## Mus musculus Zyx Zyxin [Q62523] (entries 1 to 259 of 518)

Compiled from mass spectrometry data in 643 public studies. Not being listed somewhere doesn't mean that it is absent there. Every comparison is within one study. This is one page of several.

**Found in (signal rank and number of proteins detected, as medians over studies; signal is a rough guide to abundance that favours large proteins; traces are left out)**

* aortic root | #66 of 2400 (1 study)
* aorta | #120 of 2800 (6 studies, 27 to 240)
* calvarial osteoblasts | #180 of 4800 (1 study)
* aortic arch | #120 of 1900 (2 studies, 110 to 120)
* gonadal white adipocytes | #230 of 7600 (1 study)
* cardiac endothelial cells | #150 of 2100 (1 study)
* thoracic aorta | #220 of 4400 (2 studies, 90 to 340)
* mast cells | #270 of 6600 (1 study)
* MPC3 cells | #190 of 2500 (1 study)
* granulosa cells | #220 of 3200 (1 study)
* CLU177 cells | #260 of 4100 (1 study)
* bone marrow inflammatory monocytes | #330 of 6700 (1 study)
* kidney glomerulus | #380 of 8800 (1 study)
* glomeruli | #410 of 9700 (1 study)
* bone marrow monocytes | #270 of 4100 (1 study)
* cardiac outflow tract | #370 of 6200 (1 study)
* lung | #350 of 5000 (22 studies, middle half 220 to 590)
* lymph node fibroblastic reticular cells | #260 of 2800 (1 study)
* spleen T cells | #300 of 3300 (1 study)
* skin fibroblasts | #380 of 5400 (1 study)
* bEnd.3 cells | #390 of 5300 (2 studies, 340 to 440)
* blood basophils | #320 of 3700 (1 study)
* pericytes | #380 of 5000 (1 study)
* orthotopic ovarian tumor | #160 of 930 (1 study)
* muscle stem cells | #430 of 5900 (2 studies, 160 to 700)
* bone marrow neutrophils | #360 of 4000 (3 studies, 200 to 680)
* primary myoblasts | #410 of 5000 (2 studies, 210 to 610)
* superior mesenteric artery | #280 of 2400 (1 study)
* large intestine | #500 of 7300 (1 study)
* C2C12 myoblasts | #250 of 1700 (1 study)
* Renca cells | #180 of 920 (1 study)
* mesangial cells | #360 of 3500 (1 study)
* Pfa1 cells | #390 of 4100 (1 study)
* natural killer cells | #420 of 4600 (2 studies, 290 to 540)
* embryonic fibroblasts | #440 of 4800 (26 studies, middle half 330 to 530)
* GT1-7 cells | #390 of 3700 (1 study)
* blood progenitor cells | #580 of 8300 (1 study)
* kidney abscess (Mus musculus with Staphylococcus aureus) | #300 of 2100 (1 study)
* posterior presomitic mesoderm | #560 of 7400 (1 study)
* myeloid-derived suppressor cells | #120 of 340 (1 study)
* renal proximal tubule cells | #300 of 2000 (1 study)
* C2C12 cells | #610 of 7200 (1 study)
* TtT/GF cells | #320 of 2000 (1 study)
* tenocytes | #570 of 6200 (1 study)
* lineage-negative bone marrow cells | #460 of 4000 (1 study)
* NIH-3T3 cells | #510 of 4600 (8 studies, middle half 210 to 950)
* small mesenteric artery | #250 of 1100 (1 study)
* γδT17 cells | #600 of 6100 (1 study)
* bone marrow | #520 of 4400 (4 studies, 340 to 890)
* peritoneal macrophages | #680 of 6800 (1 study)
* small intestine | #620 of 5200 (1 study)
* MutuDC cells | #700 of 6400 (1 study)
* anterior presomitic mesoderm | #760 of 7500 (1 study)
* liver sinusoidal endothelial cells | #710 of 6500 (1 study)
* C2C12 myotubes | #540 of 3700 (4 studies, 230 to 880)
* fibroblasts | #710 of 6400 (2 studies, 690 to 740)
* forearm bone | #720 of 6400 (1 study)
* lung fibroblasts | #760 of 7100 (1 study)
* small cell lung cancer cells | #700 of 5700 (1 study)
* Purkinje cells | #480 of 2600 (1 study)
* middle cerebral artery | #310 of 1100 (1 study)
* mammary tumor cells | #500 of 2700 (1 study)
* cortical astrocytes | #600 of 3900 (2 studies, 500 to 710)
* synovial fluid | #430 of 2000 (1 study)
* pelvis | #770 of 6100 (1 study)
* gonadal adipose tissue | #810 of 6400 (1 study)
* MEF cells | #730 of 5100 (1 study)
* blastocyst | #680 of 4400 (3 studies, 370 to 1800)
* podocytes | #760 of 5500 (2 studies, 120 to 1400)
* B16-F10 cells | #890 of 7400 (1 study)
* somites | #900 of 7500 (1 study)
* hepatocytes | #760 of 5300 (4 studies, 630 to 2400)
* peripheral nerve | #570 of 2900 (1 study)
* LLC cells | #780 of 5500 (1 study)
* leukemia stem cells | #820 of 6100 (2 studies, 300 to 1400)
* mIMCD-3 cells | #760 of 5100 (2 studies, 680 to 840)
* spleen | #860 of 6300 (12 studies, middle half 530 to 1000)
* abscess interface (Mus musculus with Staphylococcus aureus) | #520 of 2200 (1 study)
* glomerulus | #720 of 4200 (5 studies, 280 to 1600)
* gonadal white adipose tissue | #360 of 1000 (1 study)
* ovary | #920 of 6900 (2 studies, 560 to 1300)
* skin | #830 of 5500 (2 studies, 370 to 1300)
* femur | #680 of 3700 (2 studies, 680 to 690)
* stomach | #990 of 7700 (3 studies, 760 to 1100)
* monocytic MDSCs | #490 of 1900 (1 study)
* ML-1 cells | #950 of 7000 (1 study)
* bone marrow-derived dendritic cells | #610 of 2900 (2 studies, 340 to 880)
* Hoxb8-derived neutrophils | #710 of 3900 (1 study)
* cecum | #750 of 4200 (1 study)
* alveolar type 2 cells | #710 of 3700 (1 study)
* lung tumor | #820 of 5000 (2 studies, 670 to 980)
* AML12 cells | #750 of 4100 (3 studies, 610 to 2200)
* iKras PDAC cells | #860 of 5100 (1 study)
* naive CD8+ T cells | #820 of 4700 (2 studies, 500 to 1100)
* kidney medullary cells | #790 of 4200 (1 study)
* peritoneal exudate cells | #840 of 4700 (1 study)
* induced regulatory T cells | #760 of 3800 (1 study)
* CD8+ T cells | #1000 of 6500 (15 studies, middle half 740 to 1400)
* blood myeloid cells | #970 of 6000 (1 study)
* CD4+ T cells | #1000 of 6600 (8 studies, middle half 880 to 1500)
* preMegE bone marrow progenitors | #820 of 4200 (1 study)
* subcutaneous white adipose tissue | #990 of 6100 (3 studies, 750 to 1000)
* AML cells | #950 of 5600 (1 study)
* fetal liver HSPCs | #790 of 3800 (1 study)
* cecal submucosal edema | #590 of 2100 (1 study)
* T cells | #940 of 5100 (4 studies, 490 to 1400)
* liver endothelial cells | #860 of 4100 (1 study)
* sciatic nerve | #990 of 5500 (6 studies, 560 to 1800)
* embryo head | #1200 of 7400 (1 study)
* cultured microglia | #1200 of 7000 (1 study)
* visceral adipose tissue | #1100 of 6300 (2 studies, 680 to 1500)
* cochlea | #500 of 1300 (1 study)
* primary hepatocytes | #990 of 4900 (2 studies, 810 to 1200)
* reprogrammed hepatocytes | #880 of 3800 (1 study)
* splenic red pulp macrophages | #1200 of 6400 (1 study)
* activated splenocytes | #1000 of 5000 (1 study)
* intestine | #1300 of 7600 (3 studies, 990 to 1300)
* right atrium | #1100 of 5500 (2 studies, 830 to 1300)
* cancer-associated fibroblasts | #1100 of 5500 (1 study)
* cytotoxic T cells | #1200 of 6600 (5 studies, 880 to 1500)
* circle of Willis | #930 of 4000 (1 study)
* pulmonary artery smooth muscle cells | #710 of 2200 (1 study)
* LM3 cells | #1100 of 5800 (1 study)
* J774A.1 cells | #1200 of 5900 (1 study)
* pancreatic cancer cells | #1300 of 7100 (1 study)
* B16 cells | #1200 of 5600 (1 study)
* right ventricle | #1100 of 4900 (3 studies, 780 to 1400)
* hematopoietic stem cells | #620 of 1500 (3 studies, 480 to 800)
* calvaria | #1100 of 4600 (1 study)
* NCU10K cells | #970 of 3600 (1 study)
* lung neutrophils | #1000 of 4000 (2 studies, 550 to 1500)
* epididymal white adipose tissue | #1100 of 4800 (5 studies, 880 to 1200)
* peritoneal mast cells | #1200 of 4700 (1 study)
* splenic CD4+ T cells | #700 of 1700 (1 study)
* colon (Mus musculus with Citrobacter rodentium) | #1200 of 4700 (1 study)
* alveolar macrophages | #1100 of 4000 (1 study)
* Th2 cells | #1500 of 7200 (2 studies, 520 to 2400)
* spinal cord neural stem cells | #1300 of 5400 (1 study)
* neural progenitor cells | #1200 of 4600 (2 studies, 590 to 1800)
* subcutaneous adipose tissue | #1400 of 6200 (2 studies, 1100 to 1700)
* lung adenocarcinoma cells | #1300 of 5500 (1 study)
* spinal cord macrophages | #1700 of 8400 (1 study)
* RIL-175 cells | #790 of 1900 (1 study)
* Hoxb8-derived macrophages | #1300 of 5100 (2 studies, 520 to 2100)
* left atrium | #1300 of 5300 (2 studies, 990 to 1700)
* left ventricle | #1300 of 4900 (4 studies, 960 to 2100)
* lymph node T cells | #1600 of 7000 (1 study)
* colon | #1100 of 3300 (12 studies, middle half 1000 to 1200)
* bone marrow-derived dendritic cells (Mus musculus with Murine coronavirus) | #970 of 2600 (1 study)
* cortico-hippocampal neurons | #1200 of 3800 (1 study)
* MH22a cells | #1500 of 6300 (1 study)
* macrophages | #1400 of 5500 (2 studies, 810 to 2100)
* thymus | #1700 of 7800 (3 studies, 1400 to 2600)
* testis | #1500 of 5500 (8 studies, middle half 1100 to 1700)
* hepatocellular carcinoma tumor | #650 of 1100 (1 study)
* pancreatic epithelial cells | #1400 of 5400 (1 study)
* kidney tubules | #1500 of 6100 (2 studies, 1300 to 1700)
* bone marrow-derived macrophages | #1200 of 3600 (13 studies, middle half 970 to 1400)
* spermatogonia | #1600 of 5900 (2 studies, 1300 to 1800)
* 3T3-L1 adipocytes | #1100 of 3000 (1 study)
* blood plasma | #860 of 1700 (2 studies, 250 to 1500)
* naive CD4+ T cells | #1100 of 3100 (3 studies, 1100 to 2700)
* embryo | #1600 of 5700 (1 study)
* brain endothelial cells | #1400 of 4300 (5 studies, 1100 to 2800)
* cortical cultures | #690 of 1100 (1 study)
* Neuro-2a cells | #1700 of 6900 (3 studies, 1200 to 2000)
* tendon | #1300 of 3600 (1 study)
* heart | #1300 of 3500 (28 studies, middle half 920 to 1600)
* heart left ventricle | #1200 of 2900 (5 studies, 980 to 2800)
* mammary xenograft tumor (Homo sapiens with Mus musculus) | #2000 of 8100 (1 study)
* head | #1700 of 5800 (1 study)
* E0771 cells | #1700 of 6000 (1 study)
* kidney cortex | #920 of 1700 (2 studies, 730 to 1100)
* prostate | #1200 of 3100 (2 studies, 1100 to 1300)
* kidney | #1700 of 5800 (16 studies, middle half 1200 to 2000)
* tail tendon | #1100 of 2300 (1 study)
* BMA3.1A7 cells | #1700 of 5500 (1 study)
* olfactory bulb | #1400 of 3600 (1 study)
* jejunum | #1900 of 6700 (2 studies, 1400 to 2400)
* proximal colon | #1800 of 5900 (1 study)
* heart infarct border zone | #1300 of 2900 (1 study)
* brown adipose tissue | #1800 of 6000 (5 studies, 1200 to 2900)
* sublingual gland | #1500 of 3900 (1 study)
* spinal cord | #1400 of 3500 (3 studies, 1100 to 2100)
* forepaw | #1400 of 3500 (1 study)
* paw skin | #2000 of 6900 (2 studies, 1700 to 2300)
* back skin | #1400 of 3600 (1 study)
* RAW264.7 cells | #1700 of 4900 (3 studies, 1200 to 4000)
* distal colon | #1900 of 6000 (1 study)
* Hoxb8 progenitor cells | #1700 of 4800 (1 study)
* Ba/F3 cells | #1700 of 4900 (3 studies, 690 to 2500)
* ileum | #1900 of 6100 (1 study)
* adipose tissue | #2000 of 6500 (1 study)
* intestinal organoids | #1700 of 4600 (3 studies, 1700 to 2700)
* glomerular endothelial cells | #1600 of 4000 (1 study)
* Th17 cells | #1800 of 4600 (2 studies, 1300 to 2200)
* microglia | #2100 of 6300 (7 studies, 1400 to 4100)
* cerebellum | #2000 of 5700 (6 studies, 1500 to 3800)
* immortalized bone marrow-derived macrophages | #1800 of 4400 (5 studies, 570 to 3000)
* hippocampal neurons | #2300 of 7300 (2 studies, 2200 to 2400)
* bone marrow-derived macrophages (Mus musculus with Mycobacterium avium) | #1300 of 2100 (1 study)
* pancreatic cancer organoids | #2000 of 5100 (1 study)
* cerebrospinal fluid | #1500 of 2800 (1 study)
* retinal progenitor cells | #1900 of 4700 (1 study)
* marginal zone B cells | #2000 of 4900 (1 study)
* splenic marginal zone B cells | #2000 of 4900 (1 study)
* B cells | #2300 of 6800 (2 studies, 2000 to 2600)
* muscle satellite cells | #1500 of 2700 (1 study)
* pancreatic ductal adenocarcinoma xenograft (Homo sapiens with Mus musculus) | #1500 of 2800 (1 study)
* neural stem cells | #1800 of 4000 (3 studies, 1400 to 2300)
* forebrain | #2500 of 7600 (1 study)
* prefrontal cortex | #2200 of 5600 (4 studies, 1900 to 2800)
* frontal cortex | #1900 of 4200 (1 study)
* dorsal root ganglion | #2600 of 7900 (3 studies, 2600 to 3100)
* lens fiber cells | #1400 of 2300 (1 study)
* RAW264.7 cells (Mus musculus with Streptococcus suis) | #1600 of 2800 (1 study)
* lung tumor-derived cells | #1300 of 1800 (1 study)
* Pfa1 embryonic fibroblasts | #1300 of 1900 (1 study)
* neuroblastoma tumor | #2700 of 8200 (2 studies, 1900 to 3500)
* muscle | #1800 of 3500 (2 studies, 1600 to 1900)
* lens | #1700 of 3100 (2 studies, 1400 to 1900)
* activated B cells | #2700 of 7800 (2 studies, 2500 to 2800)
* cerebral cortex | #2500 of 6700 (8 studies, middle half 1900 to 2900)
* embryonic cerebral cortex | #2400 of 6200 (2 studies)
* liver | #2300 of 5400 (58 studies, middle half 1900 to 2600)
* intestinal crypts | #1900 of 3800 (2 studies, 1600 to 2300)
* gastrocnemius muscle | #2000 of 4100 (3 studies, 1800 to 3000)
* colon epithelial cells | #2400 of 5800 (4 studies, 840 to 3600)
* soleus muscle | #2100 of 4500 (6 studies, 850 to 2900)
* diaphragm | #2500 of 6100 (1 study)
* Hoxb8-FL cells | #1600 of 2600 (1 study)
* skeletal muscle | #2000 of 3800 (7 studies, 980 to 2500)
* saliva | #1700 of 2700 (1 study)
* preCFU-E bone marrow progenitors | #2200 of 4400 (1 study)
* midbrain | #2300 of 5100 (1 study)
* thalamus | #3100 of 8800 (1 study)
* liver-recruited macrophages | #2300 of 4600 (1 study)
* brain | #2500 of 5800 (28 studies, middle half 1800 to 3300)
* preosteoclasts | #2500 of 5600 (1 study)
* submandibular gland | #2100 of 3900 (1 study)
* rectus femoris muscle | #1700 of 2700 (1 study)
* immortalized macrophages | #2000 of 3400 (2 studies, 890 to 3100)
* neocortex | #2400 of 5100 (1 study)
* spleen B cells | #2600 of 5900 (2 studies, 2600 to 2700)
* hippocampus | #2500 of 5300 (21 studies, middle half 2300 to 3300)
* KPK cells | #2100 of 3700 (1 study)
* quadriceps muscle | #2100 of 3700 (2 studies, 1400 to 2800)
* retina | #2500 of 5100 (6 studies, 1800 to 3900)
* pancreas | #3000 of 7400 (2 studies, 2800 to 3300)
* mini-oocytes | #2800 of 6000 (1 study)
* striatum | #2600 of 5400 (6 studies, 1900 to 3800)
* KP-1 cells | #2200 of 3600 (1 study)
* pancreatic islets | #3000 of 7000 (2 studies, 1800 to 4200)
* cortical neurons | #2900 of 6500 (4 studies, 1300 to 3600)
* spermatocytes | #3000 of 7000 (1 study)
* osteoclasts | #2100 of 3400 (1 study)
* CGR8 cells | #2800 of 6000 (1 study)
* oocytes | #2400 of 3900 (2 studies, 1300 to 3400)
* BV-2 cells | #3000 of 6100 (4 studies, 1200 to 3200)